TGGT1_222370 (SAG-related sequence SRS13), Toxoplasma gondii

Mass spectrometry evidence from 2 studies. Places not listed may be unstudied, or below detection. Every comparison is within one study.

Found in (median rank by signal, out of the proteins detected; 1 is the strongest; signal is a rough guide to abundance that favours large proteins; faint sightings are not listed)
tachyzoites; #2400 of 5300 (1 study)

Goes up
iron depletion (deferoxamine) vs control [Toxoplasma gondii GT1 tachyzoites purified from infected human foreskin fibroblast cultures]: 2.2x (n=3)
RNA-binding-deficient TgPRO mutant vs wild-type TgPRO, both at ambient 21% oxygen [Toxoplasma gondii tachyzoites (RH dKU80 background) complemented with TgPRO, grown in human fibroblasts and isolated]: 1.5x (n=3)
1% oxygen vs 21% oxygen, in parasites with wild-type TgPRO [Toxoplasma gondii tachyzoites (RH dKU80 background) complemented with TgPRO, grown in human fibroblasts and isolated]: 2.5x (n=3)